**Vamp8 (Vesicle-associated membrane protein 8), Rattus norvegicus**

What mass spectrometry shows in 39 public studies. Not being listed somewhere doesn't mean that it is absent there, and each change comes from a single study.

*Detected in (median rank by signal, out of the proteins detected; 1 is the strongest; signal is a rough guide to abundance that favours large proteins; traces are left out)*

- kidney tubules [rank 480 of 5900 (1 study)]
- NR8383 cells [rank 490 of 6000 (1 study)]
- glomerulus [rank 530 of 6200 (1 study)]
- blood [rank 260 of 1400 (1 study)]
- spleen [rank 660 of 2600 (1 study)]
- INS-1E cells [rank 1600 of 10000 (1 study)]
- INS-1 832/13 cells [rank 940 of 3200 (1 study)]
- kidney [rank 1100 of 4000 (6 studies, 710 to 1600)]
- urine [rank 780 of 1900 (1 study)]
- cultured neuronal cells [rank 1500 of 6300 (1 study)]
- Sertoli cells [rank 1300 of 4400 (1 study)]
- bone marrow mesenchymal stromal cells [rank 1800 of 7300 (1 study)]
- lung [rank 1500 of 5100 (3 studies, 700 to 2700)]
- atrial cardiomyocytes [rank 1600 of 4400 (1 study)]
- cardiomyocytes [rank 1400 of 3500 (2 studies, 760 to 2100)]
- PC12 cells [rank 1500 of 3600 (1 study)]
- INS-1 cells [rank 1800 of 5000 (1 study)]
- submandibular gland [rank 2000 of 4700 (1 study)]
- liver [rank 1700 of 3100 (10 studies, middle half 1300 to 2100)]
- cerebral cortex [rank 1900 of 3900 (1 study)]
- cardiac fibroblasts [rank 1700 of 2800 (1 study)]
- RCS cells [rank 2000 of 3400 (1 study)]
- testis [rank 2000 of 2900 (1 study)]
- spermatocytes [rank 2400 of 4300 (1 study)]
- heart [rank 3100 of 6500 (2 studies, 2500 to 3700)]
- spermatids [rank 2500 of 4200 (1 study)]
- lateral septum [rank 2500 of 3800 (1 study)]
- heart primordium [rank 3700 of 7200 (1 study)]
- primitive heart tube [rank 3700 of 7100 (1 study)]
- left atrium [rank 3700 of 5600 (1 study)]
- right atrium [rank 3900 of 5700 (1 study)]
- hippocampus [rank 4800 of 7300 (2 studies, 3700 to 5900)]
- neurointermediate lobe of pituitary [rank 4700 of 7000 (1 study)]

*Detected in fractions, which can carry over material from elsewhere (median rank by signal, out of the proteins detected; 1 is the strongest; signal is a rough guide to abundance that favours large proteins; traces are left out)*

- liver, microsomes [rank 540 of 5400 (1 study)]
- L6 myoblasts, membranes [rank 600 of 6200 (1 study)]
- INS-1E cells, membranes [rank 1200 of 9300 (1 study)]

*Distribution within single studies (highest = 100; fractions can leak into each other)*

- kidney 100, lung 81, spleen 75, liver 44, down to heart 11
- kidney 100, lung 97, testis 14
- fractions of INS-1E cells: membranes 100, whole 66, nucleus 26, cytoplasm 6

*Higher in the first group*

- MCAO with 7 days reperfusion vs sham — right cerebral cortex of adult rats — 2.6-fold (n=4)
- MCAO with 14 days reperfusion vs sham — right cerebral cortex of adult rats — 1.7-fold (n=4)
- NHE6 knockout vs wild type — hippocampus of young (1.5-month-old) male rats — 1.6-fold (n=7)
- NHE6 knockout vs wild type — hippocampus of 8.5-month-old male rats — 1.4-fold (n=7)

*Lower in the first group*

- 1 day of differentiation vs undifferentiated myoblasts — membrane-enriched fraction of rat L6 myoblast cell line differentiated into myotubes — 1.4-fold (n=3)
- 7-day myotubes vs undifferentiated myoblasts — membrane-enriched fraction of rat L6 myoblast cell line differentiated into myotubes — 1.3-fold (n=3)

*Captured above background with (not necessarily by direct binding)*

- UV crosslinking vs no UV, after pacSph labelling — streptavidin pull-downs of pacSph-labelled sphingolipid-protein complexes from Sgpl1-knockout rat Ins1E cells — 3.7-fold (n=4, technical repeats)

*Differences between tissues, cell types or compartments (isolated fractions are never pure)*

- brain vs liver — Rattus norvegicus — quantified only in liver (n=3)
- cytoplasm vs total lysate — Rattus norvegicus INS-1E cells — 14-fold lower (n=3)
- nucleus vs total lysate — Rattus norvegicus INS-1E cells — 2.7-fold lower (n=3)
- kidney vs liver — Rattus norvegicus — 2.3-fold higher (n=3)
- testis vs liver, both fresh frozen — Rattus norvegicus — 2.2-fold lower (n=4)
- testis vs kidney — Rattus norvegicus — 7.1-fold lower (n=4)